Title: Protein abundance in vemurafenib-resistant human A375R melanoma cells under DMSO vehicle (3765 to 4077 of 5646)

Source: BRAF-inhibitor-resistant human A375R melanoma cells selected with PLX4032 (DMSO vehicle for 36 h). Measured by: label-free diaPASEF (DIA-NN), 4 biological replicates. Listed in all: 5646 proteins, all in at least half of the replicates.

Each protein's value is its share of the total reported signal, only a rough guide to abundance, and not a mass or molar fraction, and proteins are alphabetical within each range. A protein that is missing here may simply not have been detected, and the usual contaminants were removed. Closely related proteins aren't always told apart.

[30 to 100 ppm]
• AAK1 (non-specific serine/threonine protein kinase)
• ABCB6 (ATP-binding cassette sub-family B member 6)
• ACAP2 (Arf-GAP with coiled-coil, ANK repeat and PH domain-containing protein 2)
• ACBD5 (Acyl-CoA-binding domain-containing protein 5)
• AFF4 (AF4/FMR2 family member 4)
• AGA (N(4)-(beta-N-acetylglucosaminyl)-L-asparaginase)
• AGL (Glycogen debranching enzyme)
• AGPAT1 (1-acyl-sn-glycerol-3-phosphate acyltransferase alpha)
• AGPAT5 (1-acyl-sn-glycerol-3-phosphate acyltransferase epsilon)
• ALKBH2 (DNA oxidative demethylase ALKBH2)
• ANAPC10 (Anaphase-promoting complex subunit 10)
• ANKFY1 (Rabankyrin-5)
• ANKRD13A (Ankyrin repeat domain-containing protein 13A)
• ANKRD50 (Ankyrin repeat domain-containing protein 50)
• APP (Amyloid-beta precursor protein)
• ARB2A (Cotranscriptional regulator ARB2A)
• ARHGAP12 (Rho GTPase-activating protein 12)
• ARHGAP18 (Rho GTPase-activating protein 18)
• BRD2 (Bromodomain-containing protein 2)
• BSDC1 (BSD domain-containing protein 1)
• C17orf75 (Protein Njmu-R1)
• C1orf52 (UPF0690 protein C1orf52)
• CAMK4 (Calcium/calmodulin-dependent protein kinase type IV)
• CASP6 (Caspase-6)
• CASP7 (Caspase-7)
• CCDC134 (Coiled-coil domain-containing protein 134)
• CCDC22 (Coiled-coil domain-containing protein 22)
• CCDC88A (Girdin)
• CCDC97 (Coiled-coil domain-containing protein 97)
• CCDC9B (Coiled-coil domain-containing protein 9B)
• CDC42EP3 (Cdc42 effector protein 3)
• CENPH (Centromere protein H)
• CENPK (Centromere protein K)
• CEP250 (Centrosome-associated protein CEP250)
• CLK3 (Dual specificity protein kinase CLK3)
• CLMN (Calmin)
• CLN5 (Bis(monoacylglycero)phosphate synthase CLN5)
• COG5 (Conserved oligomeric Golgi complex subunit 5)
• COG8 (Conserved oligomeric Golgi complex subunit 8)
• COMMD1 (COMM domain-containing protein 1)
• COQ5 (2-methoxy-6-polyprenyl-1,4-benzoquinol methylase, mitochondrial)
• COQ8A (Atypical kinase COQ8A, mitochondrial)
• CRYBG1 (Beta/gamma crystallin domain-containing protein 1)
• CSNK1E (Casein kinase I isoform epsilon)
• CTDSPL2 (CTD small phosphatase-like protein 2)
• DCXR (L-xylulose reductase)
• DDAH1 (N(G),N(G)-dimethylarginine dimethylaminohydrolase 1)
• DHX57 (Putative ATP-dependent RNA helicase DHX57)
• DPY19L1 (Dpy-19 like C-mannosyltransferase 1)
• DPYD (Dihydropyrimidine dehydrogenase [NADP(+)])
• DVL2 (Segment polarity protein dishevelled homolog DVL-2)
• E2F4 (Transcription factor E2F4)
• ENDOD1 (Endonuclease domain-containing 1 protein)
• ERBIN (Erbin)
• ERCC2 (General transcription and DNA repair factor IIH helicase subunit XPD)
• ESRRA (Steroid hormone receptor ERR1)
• EXOC5 (Exocyst complex component 5)
• FAM114A1 (Protein NOXP20)
• FASTKD5 (FAST kinase domain-containing protein 5, mitochondrial)
• FDFT1 (Squalene synthase)
• FHIP2A (FHF complex subunit HOOK interacting protein 2A)
• FKBP5 (Peptidyl-prolyl cis-trans isomerase FKBP5)
• FMNL2 (Formin-like protein 2)
• FOXK1 (Forkhead box protein K1)
• GALNT7 (N-acetylgalactosaminyltransferase 7)
• GEMIN8 (Gem-associated protein 8)
• GINS4 (DNA replication complex GINS protein SLD5)
• GLA (Alpha-galactosidase A)
• GLMN (Glomulin)
• GPR107 (Protein GPR107)
• GPR89A/GPR89B (Golgi pH regulator A)
• GPSM1 (G-protein-signaling modulator 1)
• GRPEL2 (GrpE protein homolog 2, mitochondrial)
• GSTT1 (Glutathione S-transferase theta-1)
• GTF2H1 (General transcription factor IIH subunit 1)
• HLA-DMB (HLA class II histocompatibility antigen, DM beta chain)
• HMMR (Hyaluronan mediated motility receptor)
• HSDL1 (Inactive hydroxysteroid dehydrogenase-like protein 1)
• HTT (Huntingtin)
• IDH2 (Isocitrate dehydrogenase [NADP], mitochondrial)
• IMPACT (Protein IMPACT)
• INCENP (Inner centromere protein)
• INTS8 (Integrator complex subunit 8)
• KIAA2013 (Uncharacterized protein KIAA2013)
• KIF13B (Kinesin-like protein KIF13B)
• KIF15 (Kinesin-like protein KIF15)
• LCLAT1 (Lysocardiolipin acyltransferase 1)
• LDB1 (LIM domain-binding protein 1)
• LGALS8 (Galectin-8)
• LIG4 (DNA ligase 4)
• LMCD1 (LIM and cysteine-rich domains protein 1)
• LOXL3 (Lysyl oxidase homolog 3)
• LPCAT2 (Lysophosphatidylcholine acyltransferase 2)
• MAEA (E3 ubiquitin-protein transferase MAEA)
• MALSU1 (Mitochondrial assembly of ribosomal large subunit protein 1)
• MDC1 (Mediator of DNA damage checkpoint protein 1)
• MECP2 (Methyl-CpG-binding protein 2)
• MED17 (Mediator of RNA polymerase II transcription subunit 17)
• MEN1 (Menin)
• MFSD10 (Major facilitator superfamily domain-containing protein 10)
• MPI (Mannose-6-phosphate isomerase)
• MTMR1 (Phosphatidylinositol-3-phosphate phosphatase MTMR1)
• MTOR (Serine/threonine-protein kinase mTOR)
• MTRR (Methionine synthase reductase)
• MTX3 (Metaxin-3)
• MYEF2 (Myelin expression factor 2)
• NBN (Nibrin)
• NCAPD3 (Condensin-2 complex subunit D3)
• NCAPH2 (Condensin-2 complex subunit H2)
• NCKIPSD (NCK-interacting protein with SH3 domain)
• NDUFS6 (NADH dehydrogenase [ubiquinone] iron-sulfur protein 6, mitochondrial)
• NEU1 (Sialidase-1)
• NFIC (Nuclear factor 1 C-type)
• NFIX (Nuclear factor 1 X-type)
• NME3 (Nucleoside diphosphate kinase 3)
• NMI (N-myc-interactor)
• NOL12 (Nucleolar protein 12)
• NOP9 (Nucleolar protein 9)
• NRF1 (Nuclear respiratory factor 1)
• NSL1 (Kinetochore-associated protein NSL1 homolog)
• NSUN6 (tRNA (cytosine(72)-C(5))-methyltransferase NSUN6)
• OCRL (Inositol polyphosphate 5-phosphatase OCRL)
• ORC3 (Origin recognition complex subunit 3)
• OSBPL11 (Oxysterol-binding protein-related protein 11)
• OSGEP (tRNA N6-adenosine threonylcarbamoyltransferase)
• OXA1L (Mitochondrial inner membrane protein OXA1L)
• P3H4 (Endoplasmic reticulum protein SC65)
• PANK4 (4'-phosphopantetheine phosphatase)
• PATL1 (Protein PAT1 homolog 1)
• PATZ1 (POZ-, AT hook-, and zinc finger-containing protein 1)
• PCNT (Pericentrin)
• PDK1 ([Pyruvate dehydrogenase (acetyl-transferring)] kinase isozyme 1, mitochondrial)
• PHPT1 (14 kDa phosphohistidine phosphatase)
• PI4KB (Phosphatidylinositol 4-kinase beta)
• PIP4K2B (Phosphatidylinositol 5-phosphate 4-kinase type-2 beta)
• PLXNA1 (Plexin-A1)
• POGLUT3 (Protein O-glucosyltransferase 3)
• POP5 (Ribonuclease P/MRP protein subunit POP5)
• PPCS (Phosphopantothenate--cysteine ligase)
• PPP4R1 (Serine/threonine-protein phosphatase 4 regulatory subunit 1)
• PRC1 (Protein regulator of cytokinesis 1)
• PREX1 (Phosphatidylinositol 3,4,5-trisphosphate-dependent Rac exchanger 1 protein)
• PRKRA (Interferon-inducible double-stranded RNA-dependent protein kinase activator A)
• PRPF38B (Pre-mRNA-splicing factor 38B)
• PSMB9 (Proteasome subunit beta type-9)
• PTGR1 (Prostaglandin reductase 1)
• PTPMT1 (Phosphatidylglycerophosphatase and protein-tyrosine phosphatase 1)
• RAB24 (Ras-related protein Rab-24)
• RABEP2 (Rab GTPase-binding effector protein 2)
• RABGAP1 (Rab GTPase-activating protein 1)
• RB1CC1 (RB1-inducible coiled-coil protein 1)
• RBM19 (Probable RNA-binding protein 19)
• RBM33 (RNA-binding protein 33)
• RIOK3 (Serine/threonine-protein kinase RIO3)
• RMND1 (Required for meiotic nuclear division protein 1 homolog)
• RNASEH2A (Ribonuclease H2 subunit A)
• RNF113A (E3 ubiquitin-protein ligase RNF113A)
• RNGTT (mRNA-capping enzyme)
• RPAP1 (RNA polymerase II-associated protein 1)
• RUNX3 (Runt-related transcription factor 3)
• SAMD1 (Sterile alpha motif domain-containing protein 1)
• SAP130 (Histone deacetylase complex subunit SAP130)
• SETD7 (Histone-lysine N-methyltransferase SETD7)
• SGPL1 (Sphingosine-1-phosphate lyase 1)
• SH3BP1 (SH3 domain-binding protein 1)
• SH3PXD2A (SH3 and PX domain-containing protein 2A)
• SH3PXD2B (SH3 and PX domain-containing protein 2B)
• SIGMAR1 (Sigma non-opioid intracellular receptor 1)
• SLC27A4 (Long-chain fatty acid transport protein 4)
• SLC39A10 (Zinc transporter ZIP10)
• SLC6A15 (Sodium-dependent neutral amino acid transporter B(0)AT2)
• SLC6A6 (Sodium- and chloride-dependent taurine transporter)
• SLU7 (Pre-mRNA-splicing factor SLU7)
• SNRNP27 (U4/U6.U5 small nuclear ribonucleoprotein 27 kDa protein)
• SPEN (Msx2-interacting protein)
• SPRYD7 (SPRY domain-containing protein 7)
• SPTY2D1 (Protein SPT2 homolog)
• SREK1 (Splicing regulatory glutamine/lysine-rich protein 1)
• SRXN1 (Sulfiredoxin-1)
• ST3GAL4 (CMP-N-acetylneuraminate-beta-galactosamide-alpha-2,3-sialyltransferase 4)
• STK38L (Serine/threonine-protein kinase 38-like)
• STX12 (Syntaxin-12)
• SUN1 (SUN domain-containing protein 1)
• SURF6 (Surfeit locus protein 6)
• SVIL (Supervillin)
• SYPL1 (Synaptophysin-like protein 1)
• TAF12 (Transcription initiation factor TFIID subunit 12)
• TANGO6 (Transport and Golgi organization protein 6 homolog)
• TASOR (Protein TASOR)
• TBC1D10B (TBC1 domain family member 10B)
• TBC1D23 (TBC1 domain family member 23)
• TBCC (Tubulin-specific chaperone C)
• TBL1X (F-box-like/WD repeat-containing protein TBL1X)
• TIPIN (TIMELESS-interacting protein)
• TJAP1 (Tight junction-associated protein 1)
• TLE3 (Transducin-like enhancer protein 3)
• TMED8 (Protein TMED8)
• TMEM11 (Transmembrane protein 11, mitochondrial)
• TMEM128 (Transmembrane protein 128)
• TNPO2 (Transportin-2)
• TRIAP1 (TP53-regulated inhibitor of apoptosis 1)
• TRIM27 (Zinc finger protein RFP)
• TTC5 (Tetratricopeptide repeat protein 5)
• TUT4 (Terminal uridylyltransferase 4)
• UHRF2 (E3 ubiquitin-protein ligase UHRF2)
• USP12 (Ubiquitin carboxyl-terminal hydrolase 12)
• USP47 (Ubiquitin carboxyl-terminal hydrolase 47)
• VCPIP1 (Deubiquitinating protein VCPIP1)
• VGF (Neurosecretory protein VGF)
• VPS33B (Vacuolar protein sorting-associated protein 33B)
• VPS36 (Vacuolar protein-sorting-associated protein 36)
• VPS52 (Vacuolar protein sorting-associated protein 52 homolog)
• WAC (WW domain-containing adapter protein with coiled-coil)
• WRAP53 (Telomerase Cajal body protein 1)
• ZCCHC17 (Zinc finger CCHC domain-containing protein 17)
• ZNF787 (Zinc finger protein 787)
• ZWILCH (Protein zwilch homolog)

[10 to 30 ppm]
• AAGAB (Alpha- and gamma-adaptin-binding protein p34)
• ABRACL (Costars family protein ABRACL)
• ALKBH5 (RNA demethylase ALKBH5)
• ASPSCR1 (Tether containing UBX domain for GLUT4)
• ATF7IP (Activating transcription factor 7-interacting protein 1)
• BAIAP2L1 (BAR/IMD domain-containing adapter protein 2-like 1)
• BET1L (BET1-like protein)
• CASK (Peripheral plasma membrane protein CASK)
• CDKAL1 (Threonylcarbamoyladenosine tRNA methylthiotransferase)
• CGGBP1 (CGG triplet repeat-binding protein 1)
• CHCHD4 (Mitochondrial intermembrane space import and assembly protein 40)
• CKAP2 (Cytoskeleton-associated protein 2)
• CNTNAP1 (Contactin-associated protein 1)
• DEGS1 (Sphingolipid delta(4)-desaturase DES1)
• DHX35 (Probable ATP-dependent RNA helicase DHX35)
• DHX40 (Probable ATP-dependent RNA helicase DHX40)
• DNAJB4 (DnaJ homolog subfamily B member 4)
• DPP7 (Dipeptidyl peptidase 2)
• EPB41 (Protein 4.1)
• EPHB3 (Ephrin type-B receptor 3)
• FNBP4 (Formin-binding protein 4)
• GMDS (GDP-mannose 4,6 dehydratase)
• GMPR2 (GMP reductase 2)
• GOLGA7 (Golgin subfamily A member 7)
• GTPBP3 (5-taurinomethyluridine-[tRNA] synthase subunit GTPB3, mitochondrial)
• HOOK3 (Protein Hook homolog 3)
• INIP (SOSS complex subunit C)
• KIAA1217 (Sickle tail protein homolog)
• KIF3A (Kinesin-like protein KIF3A)
• KIFAP3 (Kinesin-associated protein 3)
• LYN (Tyrosine-protein kinase Lyn)
• MALT1 (Mucosa-associated lymphoid tissue lymphoma translocation protein 1)
• MED24 (Mediator of RNA polymerase II transcription subunit 24)
• MED4 (Mediator of RNA polymerase II transcription subunit 4)
• METTL1 (tRNA (guanine-N(7)-)-methyltransferase)
• METTL26 (Methyltransferase-like 26)
• MON2 (Protein MON2 homolog)
• MSRA (Mitochondrial peptide methionine sulfoxide reductase)
• MTCL2 (Microtubule cross-linking factor 2)
• MTMR6 (Phosphatidylinositol-3,5-bisphosphate 3-phosphatase MTMR6)
• NECAP1 (Adaptin ear-binding coat-associated protein 1)
• NES (Nestin)
• NFKBIB (NF-kappa-B inhibitor beta)
• NFXL1 (NF-X1-type zinc finger protein NFXL1)
• NFYC (Nuclear transcription factor Y subunit gamma)
• NKAP (NF-kappa-B-activating protein)
• NMRAL1 (NmrA-like family domain-containing protein 1)
• NOL3 (Nucleolar protein 3)
• NOL4L (Nucleolar protein 4-like)
• NSMCE1 (Non-structural maintenance of chromosomes element 1 homolog)
• NTHL1 (Endonuclease III-like protein 1)
• PAXBP1 (PAX3- and PAX7-binding protein 1)
• PCCA (Propionyl-CoA carboxylase alpha chain, mitochondrial)
• PIAS2 (E3 SUMO-protein ligase PIAS2)
• PIGT (GPI-anchor transamidase component PIGT)
• PMS2 (Mismatch repair endonuclease PMS2)
• POLR3G (DNA-directed RNA polymerase III subunit RPC7)
• PPP4R3B (Serine/threonine-protein phosphatase 4 regulatory subunit 3B)
• PRORP (Mitochondrial ribonuclease P catalytic subunit)
• PRRC2B (Protein PRRC2B)
• PTGES (Prostaglandin E synthase)
• PTPRJ (Receptor-type tyrosine-protein phosphatase eta)
• RABEPK (Rab9 effector protein with kelch motifs)
• RABL6 (Rab-like protein 6)
• RAD9A (Cell cycle checkpoint control protein RAD9A)
• RAMAC (RNA guanine-N7 methyltransferase activating subunit)
• RBMX2 (RNA-binding motif protein, X-linked 2)
• RFT1 (Man(5)GlcNAc(2)-PP-dolichol translocation protein RFT1)
• RFX5 (DNA-binding protein RFX5)
• RNF213 (E3 ubiquitin-protein ligase RNF213)
• RPE (Ribulose-phosphate 3-epimerase)
• SKA3 (Spindle and kinetochore-associated protein 3)
• SLC25A15 (Mitochondrial ornithine transporter 1)
• SLC25A17 (Peroxisomal membrane protein PMP34)
• SPRY4 (Protein sprouty homolog 4)
• SSNA1 (Microtubule nucleation factor SSNA1)
• STAMBPL1 (AMSH-like protease)
• STIM1 (Stromal interaction molecule 1)
• STIM2 (Stromal interaction molecule 2)
• STRIP1 (Striatin-interacting protein 1)
• TENT4B (Terminal nucleotidyltransferase 4B)
• TFDP1 (Transcription factor Dp-1)
• THEM6 (Protein THEM6)
• TMED1 (Transmembrane emp24 domain-containing protein 1)
• TMEM14C (Transmembrane protein 14C)
• TMEM245 (Transmembrane protein 245)
• TOM1 (Target of Myb1 membrane trafficking protein)
• TRIP4 (Activating signal cointegrator 1)
• TRIT1 (tRNA dimethylallyltransferase)
• UBAC1 (Ubiquitin-associated domain-containing protein 1)
• UPF2 (Regulator of nonsense transcripts 2)
• VAMP8 (Vesicle-associated membrane protein 8)
• VPS13A (Intermembrane lipid transfer protein VPS13A)
• WASL (Actin nucleation-promoting factor WASL)
• WWTR1 (WW domain-containing transcription regulator protein 1)
• ZMYM3 (Zinc finger MYM-type protein 3)